# Antiviral innate immune response effector IFIT1 (Ifit1), Mus musculus

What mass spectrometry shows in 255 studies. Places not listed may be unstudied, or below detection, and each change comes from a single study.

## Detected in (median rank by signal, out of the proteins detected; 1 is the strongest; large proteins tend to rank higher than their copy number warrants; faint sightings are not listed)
* pericytes  rank 99 of 5000 (1 study)
* liver sinusoidal endothelial cells  rank 420 of 6500 (1 study)
* skin fibroblasts  rank 380 of 5400 (1 study)
* immortalized macrophages  rank 540 of 4900 (1 study)
* cortical thymic epithelial cells  rank 450 of 2900 (1 study)
* ML-1 cells  rank 920 of 7000 (1 study)
* lung tumor  rank 840 of 5500 (1 study)
* splenic CD4+ T cells  rank 470 of 1700 (1 study)
* oocytes  rank 730 of 3600 (2 studies, 700 to 750)
* bone marrow-derived macrophages  rank 1000 of 4800 (10 studies, middle half 630 to 1400)
* bone marrow-derived dendritic cells  rank 730 of 2600 (1 study)
* cultured microglia  rank 1200 of 7000 (1 study)
* cerebrospinal fluid  rank 800 of 2800 (1 study)
* spinal cord macrophages  rank 1400 of 8400 (1 study)
* germinal vesicle oocytes  rank 960 of 3800 (2 studies, 890 to 1000)
* small intestine  rank 1400 of 6000 (2 studies, 770 to 2100)
* lung neutrophils  rank 1200 of 4200 (1 study)
* preosteoclasts  rank 1500 of 5600 (1 study)
* mesangial cells  rank 1200 of 3500 (1 study)
* large intestine  rank 1700 of 7300 (1 study)
* fetal liver HSPCs  rank 1300 of 3800 (1 study)
* left atrium  rank 1600 of 5500 (1 study)
* jejunum  rank 1900 of 7600 (2 studies, 810 to 3000)
* bone marrow-derived dendritic cells (Mus musculus with Murine coronavirus)  rank 1100 of 2600 (1 study)
* bEnd.3 cells  rank 1600 of 5300 (2 studies, 1500 to 1600)
* RAW264.7 cells  rank 1200 of 3000 (2 studies, 660 to 1800)
* 4-cell embryo  rank 860 of 1400 (3 studies, 410 to 1700)
* 2-cell embryo  rank 890 of 1500 (1 study)
* hepatocytes  rank 2000 of 7100 (2 studies, 1800 to 2100)
* right atrium  rank 1800 of 5500 (1 study)
* fibroblasts  rank 1600 of 4800 (1 study)
* 8-cell embryo  rank 900 of 1400 (3 studies, 620 to 2000)
* circle of Willis  rank 1500 of 4000 (1 study)
* T cells  rank 1700 of 5100 (2 studies, 1400 to 2100)
* naive CD4+ T cells  rank 1500 of 3800 (3 studies, 1300 to 1800)
* colon  rank 1900 of 5700 (6 studies, 390 to 2300)
* metaphase II oocytes  rank 1000 of 1600 (1 study)
* 1-cell embryo  rank 1100 of 2000 (2 studies, 940 to 1300)
* right ventricle  rank 1800 of 5100 (1 study)
* forebrain  rank 2300 of 7600 (1 study)
* full-grown oocytes  rank 1500 of 3400 (1 study)
* morula  rank 1100 of 1600 (3 studies, 580 to 1900)
* spleen T cells  rank 1600 of 3300 (1 study)
* intestinal epithelial cells  rank 2500 of 7300 (1 study)
* brain endothelial cells  rank 2100 of 5500 (3 studies, 670 to 4100)
* intestine  rank 2500 of 7600 (3 studies, 1900 to 2800)
* thymus  rank 2600 of 7900 (2 studies, 2500 to 2700)
* reticulocytes  rank 1500 of 2500 (1 study)
* embryonic fibroblasts  rank 2400 of 6500 (9 studies, middle half 1300 to 3500)
* activated CD4+ T cells  rank 2000 of 4400 (1 study)
* CD8+ T cells  rank 2500 of 6800 (8 studies, middle half 2000 to 3200)
* diaphragm  rank 2400 of 6100 (1 study)
* nucleus pulposus  rank 2000 of 4300 (1 study)
* pancreatic islets  rank 2800 of 8500 (2 studies, 2300 to 3400)
* bone marrow neutrophils  rank 2000 of 4100 (2 studies, 1900 to 2100)
* CD4+ T cells  rank 2600 of 7100 (7 studies, 820 to 3300)
* late 2-cell embryo  rank 2300 of 5200 (2 studies, 1800 to 2900)
* liver endothelial cells  rank 2100 of 4100 (1 study)
* colon epithelial cells  rank 2800 of 7300 (2 studies, 2500 to 3100)
* kidney  rank 2400 of 5100 (7 studies, 1600 to 5100)
* glomerular endothelial cells  rank 2100 of 4000 (1 study)
* naive CD8+ T cells  rank 2400 of 4700 (2 studies, 1800 to 2900)
* cecum  rank 2300 of 4200 (1 study)
* MII oocytes  rank 2600 of 5200 (2 studies, 1900 to 3200)
* lung  rank 2800 of 6300 (11 studies, middle half 1500 to 3300)
* sciatic nerve  rank 2900 of 6700 (2 studies, 2200 to 3700)
* primary hepatocytes  rank 2600 of 4900 (2 studies, 2500 to 2600)
* blood myeloid cells  rank 2900 of 6000 (1 study)
* small intestine epithelium  rank 2500 of 4200 (2 studies, 2400 to 2500)
* cortical astrocytes  rank 3000 of 6500 (1 study)
* astrocytes  rank 3200 of 6800 (2 studies, 2600 to 3900)
* liver  rank 3000 of 5700 (38 studies, middle half 2300 to 3500)
* lymph node T cells  rank 3300 of 7000 (1 study)
* alveolar type 2 cells  rank 2500 of 3700 (1 study)
* dorsal root ganglion  rank 3800 of 8800 (2 studies, 3600 to 4000)
* glomeruli  rank 4100 of 9700 (1 study)
* prefrontal cortex  rank 3100 of 5500 (2 studies, 2900 to 3300)
* immortalized bone marrow-derived macrophages  rank 2800 of 4400 (1 study)
* subcutaneous adipose tissue  rank 4000 of 8700 (1 study)
* microglia  rank 3800 of 7400 (3 studies, 1900 to 6100)
* kidney glomerulus  rank 4300 of 8800 (1 study)
* B cells  rank 3600 of 6000 (1 study)
* spleen  rank 4200 of 8200 (6 studies, 2100 to 5400)
* neural retina  rank 3400 of 5300 (1 study)
* adipose tissue  rank 3800 of 6500 (1 study)
* subcutaneous white adipose tissue  rank 4000 of 7100 (2 studies, 3800 to 4300)
* visceral adipose tissue  rank 4500 of 8700 (1 study)
* MEF cells  rank 3500 of 5100 (1 study)
* brown adipose tissue  rank 3900 of 6300 (2 studies, 2900 to 4900)
* retina  rank 4200 of 7300 (1 study)
* gonadal adipose tissue  rank 4000 of 6400 (1 study)
* stomach  rank 4600 of 7700 (1 study)
* epididymal white adipose tissue  rank 4200 of 6100 (2 studies, 3300 to 5000)
* bone marrow  rank 4800 of 7600 (2 studies, 3700 to 5900)
* splenic red pulp macrophages  rank 4500 of 6400 (1 study)
* brain  rank 4700 of 7000 (2 studies, 2600 to 6800)
* hippocampus  rank 4700 of 6800 (3 studies, 3100 to 5100)
* thoracic aorta  rank 5500 of 7900 (1 study)
* mammary xenograft tumor (Homo sapiens with Mus musculus)  rank 5600 of 8100 (1 study)

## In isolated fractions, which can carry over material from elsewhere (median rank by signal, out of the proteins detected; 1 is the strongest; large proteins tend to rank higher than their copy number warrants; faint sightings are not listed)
* brain endothelial cells, extracellular vesicles  rank 240 of 4900 (1 study)
* bone marrow-derived macrophages, extracellular vesicles  rank 170 of 830 (1 study)
* gonadal white adipocytes, culture medium  rank 500 of 6900 (1 study)
* liver, extracellular matrix  rank 390 of 2800 (1 study)
* brain microvessels, microvascular fragments  rank 1200 of 9100 (1 study)
* primary myoblasts, cytoplasm  rank 1100 of 3800 (1 study)

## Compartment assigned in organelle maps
* cytosol  RAW264.7 cells

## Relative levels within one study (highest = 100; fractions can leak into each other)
* mesangial cells 100, glomerular endothelial cells 30
* 4-cell embryo 100, late 2-cell embryo 99, morula 97, MII oocytes 91, down to blastocyst 34
* cultured microglia 100, BV-2 cells 1, microglia 1
* liver 100, kidney 57, brain 45
* small intestine 100, large intestine 49, lung 26, spleen 17, down to brain 6
* fractions of 4T1 cells: large extracellular vesicles 100, small extracellular vesicles 49, blebbisomes 14, 2800 g pellet 11

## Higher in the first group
* Lactobacillus reuteri lysate vs untreated, day 8 of differentiation, in 3T3-L1 adipocytes differentiated in culture: 6.6× (n=4)
* Myc knockout vs control, in splenic follicular B cells from mice, sorted and activated in culture with anti-IgM and IL-4 for 24 h: 2.8× (n=3)
* LPS + IL-4 stimulation vs naive, in primary B cells from mouse lymph nodes, activated in culture: 12× (n=3)
* LPS and IL-4 (24 h) vs naive, in CD19+ B cells sorted from lymph nodes of adult C57BL/6 mice: 6.8× (n=3)
* Compound 27 Elovl1 inhibitor (5 days) vs vehicle, in cytoplasmic fraction of bone marrow cells from INR leukemic mice co-cultured with bone marrow endothelial cells: 4× (n=3)
* Compound 27 Elovl1 inhibitor (7 days) vs vehicle, in membrane fraction of bone marrow cells from INR leukemic mice co-cultured with bone marrow endothelial cells: 2.6× (n=3)
* MHV-A59 infection (24 h) vs mock, in GM-CSF-induced bone marrow-derived dendritic cells from mice: 4.8× (n=3)
* LPS (24 h) vs untreated, wild type, in bone marrow-derived macrophages from mice: 3.1× (n=3)
* LPS (48 h) vs untreated, wild type, in bone marrow-derived macrophages from mice: 2.8× (n=3)
* LPS vs untreated, in bone marrow-derived macrophages of C57BL/6 mice differentiated in culture with CSF1: 24× (n=3)
* M1 polarisation vs M0, wild-type macrophages, in conditioned medium (secretome) of cultured wild-type mouse bone marrow-derived macrophages: quantified only in WT M1 (n=4)
* M1 polarisation vs M0, c-Rel knockout macrophages, in conditioned medium (secretome) of cultured c-Rel knockout mouse bone marrow-derived macrophages: quantified only in KO M1 (n=4)
* LPS (10 ng/ml, 24 h) vs untreated, in bone marrow-derived macrophages differentiated in vitro with M-CSF from C57BL/6J mice: 3.7× (n=4)
* LPS and IFN-gamma (M1-like) vs IL-4 (M2-like) polarisation, in bone marrow-derived macrophages from C57BL/6 mice differentiated in culture with M-CSF: 2.7× (n=3)
* PGN4.9 nanoadjuvant vs no nanoadjuvant, in IL-4-polarised macrophages, in bone marrow-derived macrophages from C57BL/6 mice differentiated in culture with M-CSF: 1.9× (n=3)
* LPS vs vehicle, in brains of adult mice: 4× (n=5)
* high-fat diet vs normal chow diet, in interscapular brown adipose tissue of mice: 2.2× (n=4)
* Cct8 knockout vs wild type, resting, in naive CD4 T cells sorted from lymph nodes of mice: 4.5× (n=3)
* Cct8 knockout vs wild type, activated 24 h, in naive CD4 T cells sorted from lymph nodes of mice: 7.2× (n=3)
* FOXK1 overexpression vs empty vector, non-stimulated, in primary CD4+ T cells from mice transduced with a Foxk1 vector vs primary CD4+ T cells from mice transduced with an empty vector: 1.8× (n=4)
* FOXK1 overexpression vs empty vector, both activated with CD3/CD28 for 48 h, in primary CD4+ T cells from mice transduced with a Foxk1 vector vs primary CD4+ T cells from mice transduced with an empty vector: 2.6× (n=4)
* DSS colitis day 10 vs healthy, in decellularized extracellular matrix of colon from mice: 3.1× (n=5)
* lysolecithin lesion at 14 dpi vs no injection, in corpus callosum of mice: quantified only in 14 dpi (n=5)
* Usp30 knockout vs wild type, IL-2 maintained, in in vitro activated cytotoxic T lymphocytes from mouse, maintained in IL-2: 3.7× (n=4)
* Usp30 knockout vs wild type, both restimulated with anti-CD3 for 4.5 h, in in vitro activated cytotoxic T lymphocytes from mouse, maintained in IL-2: 5.3× (n=4)
* Usp30 knockout vs wild type, both restimulated with anti-CD3 for 4.5 h plus cycloheximide, in in vitro activated cytotoxic T lymphocytes from mouse, maintained in IL-2: 10× (n=4)
* treated vs untreated, in distal colon of mice: 2.6× (n=8)
* CYLD-deficient vs wild-type, day 3 of reprogramming, in mouse embryonic fibroblasts and early iPSC colonies during reprogramming with Yamanaka factors: quantified only in KO day 3 (n=3)
* Clpp knockout vs control, both with non-targeting siRNA, in immortalized mouse embryonic fibroblasts: 31× (n=3)
* Clpp knockout plus Lonp1 knockdown vs control, in immortalized mouse embryonic fibroblasts: 20× (n=3)
* Elp3 knockout vs control, both with 50 nM rapamycin, in mouse EPP2 pancreatic cancer cells with doxycycline-induced Cas9: 1.5× (n=5)
* heterozygous Chchd10 mutant knock-in vs wild type, in heart tissue of mice: 1.5× (n=4)
* Sindbis-eGFP vector (72 h) vs PBS injection, in organotypic hippocampal slice cultures from C57BL/6 mouse pups: quantified only in Sindbis 72 h (n=6)
* anti-GluN1 autoantibody treatment vs control, in hippocampus of mice: 3.4× (n=10)
* LPS (24 h) vs untreated, in wild type cells, in immortalized adult-derived mouse microglial (IMG) cells: 21× (n=3)
* LPS (24 h) vs untreated, in Kdm5b knockout cells, in immortalized adult-derived mouse microglial (IMG) cells: 11× (n=3)
* LPS (200 ng/ml, 8 h) vs untreated, in immortalized bone marrow-derived macrophages (iBMDMs) from mouse: 12× (n=4)
* LPS (6 h) vs untreated, in immortalised bone marrow-derived macrophages (iBMDM) from mice, control sgRNA: 2.8× (n=4)
* LPS (12 h) vs untreated, in immortalised bone marrow-derived macrophages (iBMDM) from mice, control sgRNA: 2.4× (n=4)
* Pam3CSK4 (100 ng/mL, 6 h) vs untreated, in immortalized bone-marrow-derived macrophages from mice: 6× (n=3)
* extracellular Kdo2-lipid A (1 ng/mL, 24 h) vs untreated, in immortalized bone-marrow-derived macrophages from mice: 9.3× (n=3)
* transfected Kdo2-lipid A (1 ng/mL, 24 h) vs untreated, in immortalized bone-marrow-derived macrophages from mice: 4.5× (n=3)
* Pam3CSK4 priming then transfected Kdo2-lipid A vs untreated, in immortalized bone-marrow-derived macrophages from mice: 19× (n=3)
* Pam3CSK4 priming then transfected lipid IVa vs untreated, in immortalized bone-marrow-derived macrophages from mice: 4.9× (n=3)
* hymeglusin vs untreated control, in mouse small intestinal organoids grown in culture: 2.2× (n=3)
* Mycobacterium tuberculosis infection (MOI 5, 24 h) vs uninfected, in J774.2 mouse macrophage cells: 8.2× (n=3)
* 4 weeks vs 1 week of age, in kidney of C57BL/6J mice: 3.4× (n=10)
* sepsis-associated acute kidney injury vs sepsis without kidney injury, both 24 h after LPS, in kidney of adult male C57BL/6 mice: 5.6× (n=6)
* methionine-deprived diet vs control diet, both after ischemia-reperfusion injury, in kidney of male mice: 1.7× (n=3)
* Slc6a6 (TauT) knockout vs wild type, in Lin-negative leukemia stem cells sorted from spleens of leukemic mice: 1.9× (n=5)
* hepatocyte-specific HyD-LIR-Venus expression (Alb-Cre) vs HyD-LIR flox/flox control without Cre, in livers of 5-week-old HyD-LIR flox/flox mice: 9.8×
* CDAHFD vs regular chow, in liver of mice: 2.7× (n=6)
* CGI-58 ASO vs control ASO, both on CDAHFD, in liver of mice fed a choline-deficient, L-amino acid-defined, high-fat diet: 2.6× (n=6)
* HPRT1 DsiRNA lipid nanoparticles vs no lipid nanoparticles, wild type, in liver of mice: 48× (n=3)
* HPRT1 DsiRNA lipid nanoparticles vs no lipid nanoparticles, LDLR knockout, in liver of mice: 28× (n=3)
* hepatocyte Tsc1 knockout with RagA GTP vs wild type, in livers of adult female mice after 24 h fasting: 1.4× (n=4)
* advanced NASH (fibrotic) vs normal, in liver of mice: 2.5× (n=8)
* arachidonic acid-rich ARASCO oil diet vs standard HFFC diet, in Faah S268D knock-in mice, in liver of adult mice fed a high-fat, high-fructose, high-cholesterol (HFFC) diet: 1.9× (n=7)
* hepatocyte-specific Atg7 knockout vs control, in cytoplasmic fraction of livers from 3-month-old C57BL/6 mice: 48×
* hepatocyte Atg7 knockout with p62 S351A vs control, in cytoplasmic fraction of livers from 3-month-old C57BL/6 mice: 25×
* hepatocyte Atg7 knockout with p62 T352A vs control, in cytoplasmic fraction of livers from 3-month-old C57BL/6 mice: 41×
* C26 tumour-bearing cachexia vs PBS control, both vehicle-treated, in liver of adult male CD2F1 mice: 1.8× (n=4)
* ACE2 knockout vs wild type, in liver of adult mice: 1.5× (n=4)
* high-fat diet vs normal chow diet, in liver of mice: 1.7× (n=8)
* H5N1 NS1 mutant (4 d) vs mock, in lungs of 22-week-old C57BL/6J mice: quantified only in H5N1 NS1 4 d (n=3)
* H5N1 NS1 mutant (7 d) vs mock, in lungs of 22-week-old C57BL/6J mice: quantified only in H5N1 NS1 7 d (n=3)
* LPS vs saline control, in lung of adult male C57BL/6 mice: 9.5× (n=3)
* LPS plus insulin vs saline control, in lung of adult male C57BL/6 mice: 6.7× (n=3)
* bleomycin-induced fibrosis at day 28 vs healthy day 0, in lung tissue of mice: 1.6× (n=4)
* bleomycin (21 days) vs PBS, in wild type, in lung of adult C57BL/6J mice: 1.6× (n=3)
* Neisseria OMVs (50 µg/mL, 24 h) vs PBS, in mouse macrophages in culture: 40× (n=3)
* LPS (100 ng/ml, 24 h) vs untrained, in macrophages differentiated in culture from mouse Hoxb8 progenitors with M-CSF: 80× (n=4)
* poly(I:C) (10 µg/ml, 24 h) vs untrained, in macrophages differentiated in culture from mouse Hoxb8 progenitors with M-CSF: 87× (n=4)
* day 21 vs day 7 of osteogenic differentiation, in matrix vesicles isolated from extracellular matrix of MC3T3-E1 mouse osteoblast cultures: 7× (n=3)
* APP NL-G-F knock-in vs wild type, 12 months old, in CD11b-positive microglia isolated from cerebrum of mice: 5.2× (n=3)
* CpG vs mock, in MutuDC dendritic cell line from mouse: quantified only in CpG (n=3)
* rd10 (vehicle-treated) vs normal C57BL/6J, in neural retina of mice at postnatal day 18: quantified only in rd10 vehicle (n=4)
* 24 h 2D culture of primary hepatocytes vs whole liver, in primary hepatocytes isolated from liver of adult male C57BL/6NTac mice and 2D-cultured vs liver of adult male C57BL/6NTac mice: quantified only in Cultured 24 h (n=8)
* treated vs untreated, in proximal colon of mice: 1.8× (n=8)
* IFN-γ and LPS (24 h) vs untreated, in mouse RAW264.7 macrophage cell line: 16× (n=3, technical repeats)
* IFN-γ activation vs resting, in phagosomes isolated from RAW264.7 mouse macrophages: quantified only in IFN-γ (n=3)
* LPS vs untreated, in ROSA control knockout cells, in RAW264.7-Dox-Cas9 mouse macrophage cells with Cas9 induced by doxycycline: 10× (n=3)
* 14-week-old vs 4-week-old females, in sciatic nerve of C57BL/6J mice: 1.7× (n=3)
* homozygous R349P desmin knock-in vs wild type, type I fibers, in laser-microdissected type I fibers of soleus and tibialis anterior muscle from mice: quantified only in HOM type I (n=3)
* 4 weeks vs 1 week of age, in spleen of C57BL/6J mice: 5× (n=10)
* smooth muscle-specific LRP1 knockout vs wild type, in superior mesenteric artery of 14-week-old mice: quantified only in LRP1 knockout (n=4)
* corneal abrasion (18 h) vs basal, in Pax6+/+ mice, in tears of adult female mice: 1.8× (n=5)

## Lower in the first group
* activated vs naive, in primary B cells from mouse lymph nodes: quantified only in Naive (n=3)
* anti-CD40 (40 h) vs naive, in B cells purified from lymph nodes of adult C57BL/6 mice: 23× (n=3)
* anti-CD40 + IL-4 (40 h) vs naive, in B cells purified from lymph nodes of adult C57BL/6 mice: quantified only in naive (n=3)
* anti-IgM (40 h) vs naive, in B cells purified from lymph nodes of adult C57BL/6 mice: quantified only in naive (n=3)
* anti-IgM + anti-CD40 (40 h) vs naive, in B cells purified from lymph nodes of adult C57BL/6 mice: quantified only in naive (n=3); this study has 2 more such comparisons
* blastocyst vs full-grown oocyte, in blastocysts from C57BL/6J female x PWK/PhJ male mice, cultured in vitro from 8-cell embryos vs full-grown oocytes of C57BL/6J female mice: quantified only in Full-grown oocyte (n=2)
* CpdA with LPS vs LPS alone, in bone marrow-derived macrophages of C57BL/6 mice differentiated in culture with CSF1: 1.9× (n=3)
* LPS plus dexamethasone vs LPS alone (24 h), in bone marrow-derived macrophages differentiated in vitro with M-CSF from C57BL/6J mice: 1.7× (n=4)
* Mtch2 siRNA knockdown vs control siRNA, in mitochondria isolated from immortalized mouse brown adipocytes differentiated in culture: 2× (n=4)
* Zbed6 knockout vs wild type, in C2C12 mouse myoblast cells: 4.3×
* T-cadherin siRNA vs control siRNA, in C2C12 mouse myotubes: 1.7× (n=4)
* CD3/CD28 activation for 24 h vs non-stimulated, empty vector, in primary CD4+ T cells from mice transduced with an empty vector: 1.9× (n=4)
* CD3/CD28 activation for 48 h vs non-stimulated, empty vector, in primary CD4+ T cells from mice transduced with an empty vector: 2.9× (n=4)
* late G1 (high phospho-Rb) vs G0/early G1 (low phospho-Rb), in activated OT-1 CD8 T cells expanded in culture from mouse lymph nodes, fixed and sorted by cell cycle phase: 1.7× (n=3)
* CD3/CD28 stimulation for 48 h vs not stimulated, Foxk1 knockout, in CD8+ T cells from wild-type mice: 7.7× (n=4)
* germ-free vs conventional microbiota, in cecum of adult female C57BL/6J mice: 3.4× (n=7)
* wild-type C. rodentium-attached cells (6 dpi) vs uninfected, in EpCAM+ colonic epithelial cells sorted from distal colon of C57BL/6 mice: 1.9× (n=3)
* CRM12 C. rodentium-attached cells (6 dpi) vs uninfected, in EpCAM+ colonic epithelial cells sorted from distal colon of C57BL/6 mice: 1.7× (n=3)
* Lonp1 siRNA knockdown vs non-targeting siRNA, both in Clpp knockout cells, in immortalized mouse embryonic fibroblasts: 1.5× (n=3)
* medium from Atg7 knockout adipocytes vs medium from wild type adipocytes, both on high-fat diet, in medium conditioned for 24 h by gonadal white adipose tissue adipocytes from high-fat-diet-fed mice: 4.1× (n=4)
* hypoxia (10% O2) 24 h vs normoxia, in mouse HL-1 cardiomyocyte cells: 2.5× (n=3)
* hypoxia (10% O2) 48 h vs normoxia, in mouse HL-1 cardiomyocyte cells: 2.6× (n=3)
* CCDC134 knockout vs control sgRen, in Hoxb8-immortalized myeloid progenitors from C57BL/6 mice differentiated into macrophages in culture: 4× (n=4)
* Kdm5b knockout pool vs wild type, both with LPS for 24 h, in immortalized adult-derived mouse microglial (IMG) cells: 3.1× (n=3)
* norbergenin (50 µM, 1 h) pretreatment before LPS vs LPS alone, in immortalized bone marrow-derived macrophages (iBMDMs) from mouse: 56× (n=4)
* extracellular lipid IVa vs extracellular Kdo2-lipid A (1 ng/mL, 24 h), in immortalized bone-marrow-derived macrophages from mice: 5.3× (n=3)
* LPS (24 h) vs untreated, in immortalized mouse macrophages (wild type): 1.7× (n=3)
* LPS (24 h) vs untreated, in MARCKS knockout cells, in immortalized mouse macrophages with CRISPR MARCKS knockout: 1.7× (n=3)
* high-fat diet-induced obesity vs chow-fed control, in inguinal white adipose tissue of adult male C57BL/6J mice: 2.6× (n=5)
* treadmill exercise training vs sedentary, both on a high-fat diet, in liver of mice: 1.8× (n=8)
* 24 h activation with anti-CD3/CD28 vs resting, young mice, in naive CD4+ T cells purified from spleens of mice: 7.6× (n=3)
* beta-cell Atg7 knockout vs littermate control, in islets of Langerhans from young adult mice: 1.4× (n=3)
* Ypel5 conditional knockout vs wild type, in sorted blood reticulocytes of mice: 1.4× (n=3)
* Ube2h conditional knockout (Vav1-Cre) vs wild type, in sorted blood reticulocytes of mice: 2.1× (n=3)
* spared nerve injury vs sham surgery, 7 days after, in sciatic nerve of 4-week-old male mice: 2.1× (n=6)
* fluvastatin pre-treatment vs none, both LPS + IL-4 in normal medium, in splenic B cells from adult C57BL/6J mice: 1.8× (n=4)
* fluvastatin pre-treatment vs none, both LPS + IL-4 in cholesterol-free medium, in splenic B cells from adult C57BL/6J mice: 3.4× (n=4)
* activated (CD11a-positive) vs control (CD11a-negative) CD4+ T cells, in wild-type mice, in flow-sorted splenic CD4+ T cells from Plasmodium chabaudi-infected mice at day 6 of infection: 7.7× (n=3)
* activated (CD11a-positive) vs control (CD11a-negative) CD4+ T cells, in P2rx7 knockout mice, in flow-sorted splenic CD4+ T cells from Plasmodium chabaudi-infected mice at day 6 of infection: 5.8× (n=3)

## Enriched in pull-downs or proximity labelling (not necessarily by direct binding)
* anti-GR pull-down vs IgG pull-down, in wild-type cells, in anti-GR ChIP pull-downs from mouse embryonic fibroblasts: quantified only in wild-type GR (n=3)
* TurboID pull-down vs general negative control, in TurboID streptavidin pull-downs from mouse embryonic fibroblast cells: 4.2× (n=5)
* NLS-truncated SFPQ pull-down vs empty vector, in co-immunoprecipitations from mouse N2A cells expressing HA-tagged human SFPQ variants or empty vector: 2.2× (n=4)
* Biotin-pd7SK pull-down vs scrambled Biotin-scr control, in streptavidin pull-downs with biotinylated RNA oligonucleotides from lysate of mouse NSC-34 cells: 2.7× (n=3)
* RNA:ISD hybrid vs single-stranded ISD DNA, in nucleic acid affinity pull-downs from lysates of mouse RAW 264.7 macrophages: quantified only in RNA:DNA hybrid (n=4)
* 5' triphosphate ssRNA vs 5' hydroxyl ssRNA, in nucleic acid affinity pull-downs from lysates of mouse RAW 264.7 macrophages: 2.7× (n=4)
* 5' cap ssRNA vs 5' hydroxyl ssRNA, in nucleic acid affinity pull-downs from lysates of mouse RAW 264.7 macrophages: 3.8× (n=4)
* 5' cap0 ssRNA vs 5' hydroxyl ssRNA, in nucleic acid affinity pull-downs from lysates of mouse RAW 264.7 macrophages: 2.7× (n=4); this study has 2 more such comparisons
* B2 SINE 3' fragment RNA pull-down vs biotin-only pull-down, in sciatic nerve axoplasm of mice, pulled down with biotinylated RNA: 2.3× (n=3)

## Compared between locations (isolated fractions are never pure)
* isolated brain endothelial cells vs full brain tissue, in Mus musculus: 220× higher (n=4)
* dorsal spinal cord vs dorsal root ganglia, in Mus musculus: 3.3× lower (n=6)
* villi vs crypts, both pair-fed, in Mus musculus: quantified only in Villi pair-fed (n=7)
* kidney vs liver, ZT4, in Mus musculus nuclear extract: 2.8× lower (n=3)
* kidney vs liver, ZT7, in Mus musculus nuclear extract: 3.6× lower (n=3)
* liver vs brain, in Mus musculus: 2.2× higher (n=2)
* lung vs liver, ZT7, in Mus musculus nuclear extract: 2.4× lower (n=3)
* mesangial cells vs endothelial cells, in Mus musculus: 3.3× higher (n=5)
* pDC vs cDC2, in Mus musculus: 5.9× lower (n=4)
* podocytes vs endothelial cells, in Mus musculus: quantified only in endothelial (n=5)